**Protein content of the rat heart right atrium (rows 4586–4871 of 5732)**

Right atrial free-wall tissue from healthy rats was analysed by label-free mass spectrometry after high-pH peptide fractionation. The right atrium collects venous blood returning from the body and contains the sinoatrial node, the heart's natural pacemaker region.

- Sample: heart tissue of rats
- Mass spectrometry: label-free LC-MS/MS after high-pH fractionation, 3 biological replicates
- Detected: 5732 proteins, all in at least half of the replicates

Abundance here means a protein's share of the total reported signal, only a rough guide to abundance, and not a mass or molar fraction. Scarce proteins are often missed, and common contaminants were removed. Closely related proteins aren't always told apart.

- cell division cycle 34 (Cdc34) | 3.8 ppm
- hypothetical protein LOC686179 (Ttc39c) | 3.7 ppm
- focadhesin (Focad) | 3.7 ppm
- T-complex protein 11-like protein 2 (Tcp11l2) | 3.7 ppm
- FGGY carbohydrate kinase domain containing (Fggy) | 3.7 ppm
- forkhead box K1 (Foxk1) | 3.7 ppm
- similar to threonine aldolase 1 (Tha1) | 3.7 ppm
- Transmembrane protein 214 (Tmem214) | 3.7 ppm
- IQ motif and Sec7 domain 1 (Iqsec1) | 3.7 ppm
- tubulin, gamma complex associated protein 2 (Tubgcp2) | 3.7 ppm
- DEAH (Asp-Glu-Ala-His) box polypeptide 32 (Dhx32) | 3.7 ppm
- EPH receptor B4 (Ephb4) | 3.7 ppm
- SMAD family member 2 (Smad2) | 3.7 ppm
- Histone acetyltransferase type B catalytic subunit (Hat1) | 3.7 ppm
- protein tyrosine phosphatase, receptor type, G (Ptprg) | 3.7 ppm
- COMM domain containing 6 (Commd6) | 3.7 ppm
- family with sequence similarity 20, member B (Fam20b) | 3.7 ppm
- myotubularin related protein 6 (Mtmr6) | 3.7 ppm
- GABA(A) receptor-associated protein (Gabarap) | 3.7 ppm
- glycosylphosphatidylinositol anchor attachment 1 (Gpaa1) | 3.7 ppm
- Phospholipase A2, membrane associated (Pla2g2a) | 3.7 ppm
- tripartite motif-containing 3 (Trim3) | 3.7 ppm
- centromere protein V (Cenpv) | 3.7 ppm
- solute carrier family 25 (mitochondrial carnitine/acylcarnitine carrier), member 29 (Slc25a29) | 3.7 ppm
- SH2B adaptor protein 1 (Sh2b1) | 3.7 ppm
- LYR motif-containing protein 9 (Lyrm9) | 3.7 ppm
- molybdenum cofactor synthesis 3 (Mocs3) | 3.7 ppm
- chromosome alignment maintaining phosphoprotein 1 (Champ1) | 3.7 ppm
- similar to RIKEN cDNA 3110040N11 (RGD1305713) | 3.7 ppm
- similar to hypothetical protein DKFZp761D0211 (Fam234b) | 3.7 ppm
- zinc finger, NFX1-type containing 1 (Znfx1) | 3.7 ppm
- Sodium/hydrogen exchanger 6 (Slc9a6) | 3.6 ppm
- exportin, tRNA (Xpot) | 3.6 ppm
- xyloside xylosyltransferase 1 (Xxylt1) | 3.6 ppm
- dyslexia susceptibility 2-like (AU040320) | 3.6 ppm
- myosin, light chain 12B, regulatory (Myl12b) | 3.6 ppm
- motile sperm domain containing 2 (Mospd2) | 3.6 ppm
- similar to hypothetical protein MGC36831 (RGD1306215) | 3.6 ppm
- tRNA methyltransferase 1 homolog (S. cerevisiae) (Trmt1) | 3.6 ppm
- echinoderm microtubule associated protein like 4 (Eml4) | 3.6 ppm
- ATP-dependent DNA/RNA helicase DHX36 (Dhx36) | 3.6 ppm
- TRAF type zinc finger domain containing 1 (Trafd1) | 3.6 ppm
- phosphatidylinositol 4-kinase, catalytic, beta (Pi4kb) | 3.6 ppm
- G kinase anchoring protein 1 (Gkap1) | 3.6 ppm
- zinc finger, CCHC domain containing 6 (Zcchc6) | 3.6 ppm
- receptor accessory protein 1 (Reep1) | 3.6 ppm
- protein prune homolog 2-like (ENSRNOG00000042788) | 3.6 ppm
- Williams-Beuren syndrome chromosome region 16 (Rcc1l) | 3.6 ppm
- programmed cell death 2-like (Pdcd2l) | 3.6 ppm
- exosome component 5 (Exosc5) | 3.6 ppm
- Protein unc-45 homolog A (Unc45a) | 3.6 ppm
- polynucleotide kinase 3-phosphatase (Pnkp) | 3.6 ppm
- A-kinase anchor protein 8 (Akap8) | 3.6 ppm
- mitochondrial ribosomal protein L51 (Mrpl51) | 3.6 ppm
- MARCKS-related protein (Marcksl1) | 3.6 ppm
- WAS/WASL interacting protein family, member 1 (Wipf1) | 3.6 ppm
- cleavage and polyadenylation specific factor 1, 160kDa (Cpsf1) | 3.6 ppm
- similar to RIKEN cDNA 1110020A23 (RGD1308134) | 3.6 ppm, seen in 2 of 3
- sorting nexin 17 (Snx17) | 3.6 ppm
- craniofacial development protein 1 (Cfdp1) | 3.6 ppm
- semaphorin 7A, GPI membrane anchor (Sema7a) | 3.6 ppm
- exosome component 2 (Exosc2) | 3.6 ppm
- Ras association (RalGDS/AF-6) domain family member 3 (Rassf3) | 3.5 ppm
- tumor protein p53 inducible protein 11 (Tp53i11) | 3.5 ppm
- cleavage and polyadenylation specific factor 3, 73kDa (Cpsf3) | 3.5 ppm
- mitochondrial ribosome-associated GTPase 1 (Mtg1) | 3.5 ppm
- Long-chain-fatty-acid--CoA ligase 4 (Acsl4) | 3.5 ppm
- hook microtubule-tethering protein 1 (Hook1) | 3.5 ppm
- junctional adhesion molecule 2 (Jam2) | 3.5 ppm
- myosin phosphatase Rho interacting protein (Mprip) | 3.5 ppm
- bromodomain adjacent to zinc finger domain, 1B (Baz1b) | 3.5 ppm
- CTD (carboxy-terminal domain, RNA polymerase II, polypeptide A) small phosphatase 1 (Ctdsp1) | 3.5 ppm
- acyl-CoA synthetase long-chain family member 5 (Acsl5) | 3.5 ppm
- ADAM metallopeptidase domain 17 (Adam17) | 3.5 ppm
- acyl-CoA thioesterase 1 (Acot1) | 3.5 ppm, seen in 2 of 3
- neurocalcin delta (Ncald) | 3.5 ppm
- ADP-ribosyltransferase 1 (Art1) | 3.5 ppm
- tubulin tyrosine ligase (Ttl) | 3.5 ppm
- Nuclear pore membrane glycoprotein 210 (Nup210) | 3.5 ppm
- vesicle-associated membrane protein 4 (Vamp4) | 3.5 ppm
- Magnesium transporter MRS2 homolog, mitochondrial (Mrs2) | 3.5 ppm, seen in 2 of 3
- DNA polymerase epsilon subunit 3 (Pole3) | 3.5 ppm
- Tyrosine 3-monooxygenase (Th) | 3.5 ppm
- lipase maturation factor 1 (Lmf1) | 3.5 ppm
- mitochondrial calcium uniporter regulator 1 (Mcur1) | 3.5 ppm
- mitochondrial ribosomal protein S28 (Mrps28) | 3.5 ppm
- mitochondrial ribosomal protein S18C (Mrps18c) | 3.5 ppm
- proline, glutamate and leucine rich protein 1 (Pelp1) | 3.5 ppm
- missing oocyte, meiosis regulator, homolog (Drosophila) (Mios) | 3.5 ppm
- Cysteine protease ATG4B (Atg4b) | 3.5 ppm
- ubiquitin-conjugating enzyme E2Q family member 1 (Ube2q1) | 3.4 ppm
- tubulin, gamma complex associated protein 6 (Tubgcp6) | 3.4 ppm, seen in 2 of 3
- platelet derived growth factor receptor, alpha polypeptide (Pdgfra) | 3.4 ppm
- Sec23 homolog B (S. cerevisiae) (Sec23b) | 3.4 ppm
- acyl-CoA binding domain containing 5 (Acbd5) | 3.4 ppm
- F-box and WD-40 domain protein 17 (Fbxw17) | 3.4 ppm
- AHNAK nucleoprotein 2 (Ahnak2) | 3.4 ppm
- mRNA export factor (Rae1) | 3.4 ppm
- sphingosine kinase 2 (Sphk2) | 3.4 ppm
- retinoid X receptor alpha (Rxra) | 3.4 ppm
- forty-two-three domain containing 1 (Fyttd1) | 3.4 ppm
- Uncharacterized protein (ENSRNOG00000047464) | 3.4 ppm
- uroplakin 3B (Upk3b) | 3.4 ppm
- GULP, engulfment adaptor PTB domain containing 1 (Gulp1) | 3.4 ppm
- tetraspanin 6 (Tspan6) | 3.4 ppm
- phospholipase C-like 1 (Plcl1) | 3.4 ppm
- golgin A1 (Golga1) | 3.4 ppm
- FGFR1 oncogene partner 2 (Fgfr1op2) | 3.4 ppm
- ATPase, Na+/K+ transporting, beta 2 polypeptide (Atp1b2) | 3.4 ppm
- SR-related CTD-associated factor 8 (Scaf8) | 3.4 ppm
- engulfment and cell motility 2 (Elmo2) | 3.4 ppm
- Nipped-B homolog (Drosophila) (Nipbl) | 3.4 ppm
- Apolipoprotein C-IV (Apoc4) | 3.4 ppm
- Protein-tyrosine kinase 2-beta (Ptk2b) | 3.4 ppm
- Cd55 molecule (Cd55) | 3.4 ppm
- Bruton agammaglobulinemia tyrosine kinase (Btk) | 3.4 ppm, seen in 2 of 3
- starch binding domain 1 (Stbd1) | 3.4 ppm
- Hydroxymethylglutaryl-CoA synthase, cytoplasmic (Hmgcs1) | 3.4 ppm
- DnaJ (Hsp40) homolog, subfamily C, member 1 (Dnajc1) | 3.4 ppm
- hypothetical protein LOC691083 (LOC691083) | 3.4 ppm
- discs, large homolog 2 (Drosophila) (Dlg2) | 3.4 ppm
- trafficking protein particle complex 2 (Trappc2) | 3.4 ppm
- Mitochondrial glutathione transporter SLC25A40 (Slc25a40) | 3.3 ppm
- peptidase M20 domain containing 1 (Pm20d1) | 3.3 ppm
- peptidase inhibitor 16 (Pi16) | 3.3 ppm
- maturin, neural progenitor differentiation regulator homolog (Xenopus) (Mturn) | 3.3 ppm
- aarF domain containing kinase 5 (Adck5) | 3.3 ppm
- CTR9, Paf1/RNA polymerase II complex component (Ctr9) | 3.3 ppm
- CDC42 effector protein (Rho GTPase binding) 4 (Cdc42ep4) | 3.3 ppm
- Transmembrane 9 superfamily member 1 (Tm9sf1) | 3.3 ppm
- annexin A9 (Anxa9) | 3.3 ppm
- molybdenum cofactor synthesis 2 (Mocs2) | 3.3 ppm
- WD repeat and FYVE domain containing 3 (Wdfy3) | 3.3 ppm
- uncharacterized LOC100909715 (ENSRNOG00000046146) | 3.3 ppm
- Platelet-activating factor acetylhydrolase IB subunit alpha1 (Pafah1b3) | 3.3 ppm
- peroxisomal biogenesis factor 16 (Pex16) | 3.3 ppm
- listerin E3 ubiquitin protein ligase 1 (Ltn1) | 3.3 ppm
- ER membrane protein complex subunit 10 (Emc10) | 3.3 ppm
- Rho GTPase-activating protein 44 (Arhgap44) | 3.3 ppm
- alkB, alkylation repair homolog 7 (E. coli) (Alkbh7) | 3.3 ppm
- RIKEN cDNA A630007B06 gene (RGD1307158) | 3.3 ppm
- TBC1 domain family, member 22a (Tbc1d22a) | 3.3 ppm
- cell division cycle 26 (Cdc26) | 3.2 ppm
- Mitochondrial ribonuclease P catalytic subunit (Prorp) | 3.2 ppm
- mannosidase, alpha, class 1A, member 2 (Man1a2) | 3.2 ppm
- polymerase (RNA) mitochondrial (DNA directed) (Polrmt) | 3.2 ppm, seen in 2 of 3
- Receptor-type tyrosine-protein phosphatase C (Ptprc) | 3.2 ppm
- ciliary neurotrophic factor receptor (Cntfr) | 3.2 ppm, seen in 2 of 3
- TSEN34 tRNA splicing endonuclease subunit (LENG5) | 3.2 ppm, seen in 2 of 3
- golgin A7 (Golga7) | 3.2 ppm
- integrin alpha FG-GAP repeat containing 1 (Itfg1) | 3.2 ppm, seen in 2 of 3
- mitogen-activated protein kinase associated protein 1 (Mapkap1) | 3.2 ppm
- Type 2 phosphatidylinositol 4,5-bisphosphate 4-phosphatase (Pip4p2) | 3.2 ppm
- neural precursor cell expressed, developmentally down-regulated 1 (Nedd1) | 3.2 ppm
- protein tyrosine phosphatase, receptor type, K (Ptprk) | 3.2 ppm
- itchy E3 ubiquitin protein ligase (Itch) | 3.2 ppm
- polymerase (DNA directed), delta 2, accessory subunit (Pold2) | 3.2 ppm
- solute carrier family 4 (anion exchanger), member 1, adaptor protein (Slc4a1ap) | 3.2 ppm
- GRAM domain containing 4 (Gramd4) | 3.2 ppm
- uridine-cytidine kinase 1 (Uck1) | 3.2 ppm
- phospholipase A2, group IVA (cytosolic, calcium-dependent) (Pla2g4a) | 3.2 ppm
- castor zinc finger 1 (Casz1) | 3.2 ppm
- ephrin B1 (Efnb1) | 3.2 ppm
- protein phosphatase 1, regulatory subunit 9B (Ppp1r9b) | 3.2 ppm
- ankyrin repeat domain 44 (Ankrd44) | 3.2 ppm
- peroxisomal biogenesis factor 5 (ENSRNOG00000010407) | 3.2 ppm
- regulation of nuclear pre-mRNA domain containing 1A (Rprd1a) | 3.2 ppm
- phosphodiesterase 4D interacting protein (Pde4dip) | 3.2 ppm
- neuraminidase 1 (Neu1) | 3.2 ppm
- glucosidase beta 2 (Gba2) | 3.2 ppm
- uroplakin 1B (Upk1b) | 3.2 ppm
- ArfGAP with GTPase domain, ankyrin repeat and PH domain 1 (Agap1) | 3.1 ppm, seen in 2 of 3
- thiamin pyrophosphokinase 1 (Tpk1) | 3.1 ppm
- NCK adaptor protein 2 (Nck2) | 3.1 ppm
- PTPRF interacting protein, binding protein 2 (liprin beta 2) (Ppfibp2) | 3.1 ppm
- formin-like 1 (Fmnl1) | 3.1 ppm
- filamin A interacting protein 1-like (Filip1l) | 3.1 ppm
- isopentenyl-diphosphate delta isomerase 1 (Idi1) | 3.1 ppm
- similar to 5730437N04Rik protein (Tmem242) | 3.1 ppm
- DNA repair protein XRCC1 (Xrcc1) | 3.1 ppm
- CCCTC-binding factor (zinc finger protein) (Ctcf) | 3.1 ppm
- DNL-type zinc finger (Dnlz) | 3.1 ppm, seen in 2 of 3
- breast cancer anti-estrogen resistance 1 (Bcar1) | 3.1 ppm
- Alpha-ketoglutarate-dependent dioxygenase FTO (Fto) | 3.1 ppm
- ribonuclease P/MRP 30 subunit (Rpp30) | 3.1 ppm
- polymerase (RNA) II (DNA directed) polypeptide I (ENSRNOG00000050560) | 3.1 ppm, seen in 2 of 3
- transcription factor EB (Tfeb) | 3.1 ppm
- General transcription factor IIF subunit 1 (Gtf2f1) | 3.1 ppm
- ceramide synthase 4 (Cers4) | 3.1 ppm
- testis expressed 10 (Tex10) | 3.1 ppm
- LIM and senescent cell antigen like domains 2 (Lims2) | 3.1 ppm
- protocadherin 1 (Pcdh1) | 3.1 ppm
- SR-related CTD-associated factor 4 (Scaf4) | 3.1 ppm
- Elongator complex protein 6 (Elp6) | 3.1 ppm, seen in 2 of 3
- nucleoporin like 1 (Nup58) | 3.1 ppm
- biotinidase (Btd) | 3.1 ppm
- somatomedin B and thrombospondin, type 1 domain containing (Sbspon) | 3 ppm
- Transmembrane protein 41B (Tmem41b) | 3 ppm
- vaccinia related kinase 1 (Vrk1) | 3 ppm
- zinc finger, RAN-binding domain containing 2 (Zranb2) | 3 ppm
- amino-terminal enhancer of split (Aes) | 3 ppm
- S100 calcium binding protein B (S100b) | 3 ppm, seen in 2 of 3
- short coiled-coil protein (Scoc) | 3 ppm, seen in 2 of 3
- G-protein signaling modulator 1 (Gpsm1) | 3 ppm
- Phosphatidylinositol-3,5-bisphosphate 3-phosphatase MTMR3 (Mtmr3) | 3 ppm
- nuclear respiratory factor 1 (Nrf1) | 3 ppm
- pantothenate kinase 2 (Pank2) | 3 ppm
- WD repeat domain 41 (Wdr41) | 3 ppm
- YTH domain family, member 2 (Ythdf2) | 3 ppm
- protein phosphatase 2, regulatory subunit A, beta (Ppp2r1b) | 3 ppm
- [F-actin]-monooxygenase MICAL2 (Mical2) | 3 ppm
- interferon-induced protein 35 (Ifi35) | 3 ppm
- transmembrane protein 115 (Tmem115) | 3 ppm
- GTP binding protein 4 (Gtpbp4) | 3 ppm
- mindbomb E3 ubiquitin protein ligase 1 (Mib1) | 3 ppm
- calponin 1, basic, smooth muscle (Cnn1) | 3 ppm, seen in 2 of 3
- Ubiquinol-cytochrome-c reductase complex assembly factor 3 (Uqcc3) | 3 ppm
- death-associated protein kinase 2 (Dapk2) | 3 ppm
- Cd2 (cytoplasmic tail) binding protein 2 (Cd2bp2) | 3 ppm
- Protein ABHD1 (Abhd1) | 3 ppm
- D-aspartate oxidase (Ddo) | 3 ppm
- Ral GTPase-activating protein subunit alpha-1 (Ralgapa1) | 3 ppm
- ATPase, Ca++ transporting, type 2C, member 1 (Atp2c1) | 3 ppm
- Cell cycle control protein 50A (Tmem30a) | 3 ppm
- U1 small nuclear ribonucleoprotein C (Snrpc) | 3 ppm
- cleavage and polyadenylation specific factor 3-like (Ints11) | 3 ppm
- transmembrane protein 160 (Tmem160) | 3 ppm, seen in 2 of 3
- yrdC N(6)-threonylcarbamoyltransferase domain containing (Yrdc) | 3 ppm
- tetratricopeptide repeat domain 39B (Ttc39b) | 3 ppm
- upregulator of cell proliferation (Urgcp) | 3 ppm
- peptidylprolyl isomerase E (cyclophilin E) (Ppie) | 3 ppm
- UBX domain-containing protein 7-like (Ubxn7) | 3 ppm
- LysM, putative peptidoglycan-binding, domain containing 2 (Lysmd2) | 3 ppm
- C-type lectin domain family 16, member A (Clec16a) | 2.9 ppm
- ATPase, Na+/K+ transporting, alpha 3 polypeptide (Atp1a3) | 2.9 ppm, seen in 2 of 3
- mitochondrial ribosomal protein L34 (Mrpl34) | 2.9 ppm, seen in 2 of 3
- Sharpin (Sharpin) | 2.9 ppm
- YTH domain containing 2 (Ythdc2) | 2.9 ppm
- UDP-glucose 6-dehydrogenase (Ugdh) | 2.9 ppm
- Serine/threonine-protein phosphatase 2A 56 kDa regulatory subunit beta isoform (Ppp2r5b) | 2.9 ppm
- pleckstrin homology domain containing, family A member 5 (Plekha5) | 2.9 ppm
- FK506 binding protein 11 (Fkbp11) | 2.9 ppm
- protein Z, vitamin K-dependent plasma glycoprotein (Proz) | 2.9 ppm
- Ubiquitin-like domain-containing CTD phosphatase 1 (Ublcp1) | 2.9 ppm, seen in 2 of 3
- Microsomal glutathione S-transferase 1 (Mgst1) | 2.9 ppm, seen in 2 of 3
- etoposide induced 2.4 (Ei24) | 2.9 ppm
- Succinate dehydrogenase assembly factor 3, mitochondrial (Sdhaf3) | 2.9 ppm, seen in 2 of 3
- vesicle-associated membrane protein 5 (Vamp5) | 2.9 ppm, seen in 2 of 3
- plastin 1 (Pls1) | 2.9 ppm
- family with sequence similarity 174, member B (Fam174b) | 2.9 ppm, seen in 2 of 3
- aldehyde oxidase 2 (Aox2) | 2.9 ppm
- myc target 1 (Myct1) | 2.9 ppm
- Septin-10 (Septin10) | 2.9 ppm
- misshapen-like kinase 1 (Mink1) | 2.9 ppm
- AT rich interactive domain 1B (Swi1 like) (Arid1b) | 2.9 ppm
- migration and invasion enhancer 1 (Mien1) | 2.9 ppm
- Zinc finger protein 830 (Znf830) | 2.9 ppm
- abhydrolase domain containing 4 (Abhd4) | 2.9 ppm, seen in 2 of 3
- synaptosomal-associated protein 91 (Snap91) | 2.9 ppm
- CCAAT/enhancer binding protein (C/EBP), zeta, opposite strand (ENSRNOG00000040303) | 2.9 ppm
- similar to RING finger protein 11 (NEDD4 WW domain-binding protein 2) (Sid 1669) (Rnf11) | 2.9 ppm
- MTERF domain containing 3 (Mterf2) | 2.9 ppm
- phosphofurin acidic cluster sorting protein 2 (Pacs2) | 2.9 ppm
- Zinc finger protein 22 (Znf22) | 2.9 ppm
- XRCC6 binding protein 1 (Atp23) | 2.8 ppm
- hematopoietic cell specific Lyn substrate 1 (Hcls1) | 2.8 ppm
- neuralized E3 ubiquitin protein ligase 2 (Neurl2) | 2.8 ppm
- Inactive phospholipid phosphatase 7 (Plpp7) | 2.8 ppm
- WAS protein family homolog (Wash) | 2.8 ppm
- DnaJ homolog subfamily C member 16 (Dnajc16) | 2.8 ppm
- charged multivesicular body protein 6 (Chmp6) | 2.8 ppm, seen in 2 of 3
- Transmembrane protein 177 (Tmem177) | 2.8 ppm
- tRNA methyltransferase 1-like (Trmt1l) | 2.8 ppm
- negative elongation factor complex member A (Nelfa) | 2.8 ppm
- HtrA serine peptidase 1 (Htra1) | 2.8 ppm
- secreted phosphoprotein 2 (Spp2) | 2.8 ppm
- THO complex 1 (Thoc1) | 2.8 ppm
- exportin 4 (Xpo4) | 2.8 ppm
- general transcription factor IIF, polypeptide 2 (Gtf2f2) | 2.8 ppm
- RAS guanyl releasing protein 2 (calcium and DAG-regulated) (Rasgrp2) | 2.8 ppm, seen in 2 of 3
- CTP synthase 2 (Ctps2) | 2.8 ppm
- Phosphorylated adapter RNA export protein (Phax) | 2.8 ppm, seen in 2 of 3
- LEM domain containing 2 (Lemd2) | 2.8 ppm
- zinc finger, AN1-type domain 1 (Zfand1) | 2.8 ppm
- RNA polymerase-associated protein LEO1 (Leo1) | 2.8 ppm, seen in 2 of 3
- egl-9 family hypoxia-inducible factor 1 (Egln1) | 2.8 ppm, seen in 2 of 3